**B7Z322 cDNA FLJ52146, highly similar to Grancalcin in Homo sapiens**

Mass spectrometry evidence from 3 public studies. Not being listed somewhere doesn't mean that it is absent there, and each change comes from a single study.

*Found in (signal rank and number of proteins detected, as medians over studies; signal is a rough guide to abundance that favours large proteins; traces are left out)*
AML cells; #3100 of 5700 (1 study)
THP-1 cells; #3300 of 4800 (1 study)
T24 cells; #4000 of 5700 (1 study)